# thlA (Acetyl-CoA acetyltransferase), Clostridioides difficile

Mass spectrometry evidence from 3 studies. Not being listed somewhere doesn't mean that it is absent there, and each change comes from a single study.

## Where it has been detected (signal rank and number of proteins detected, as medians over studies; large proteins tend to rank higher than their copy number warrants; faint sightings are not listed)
  cultured cells	no. 33 of 1600 (3 studies, 20 to 62)
  cultured cells (Clostridioides difficile with Agathobacter rectalis)	no. 80 of 1700 (1 study)

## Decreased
  co-culture with Agathobacter rectalis vs mono-culture — Clostridioides difficile 630 grown anaerobically in mGAM medium — 2.1-fold (n=4)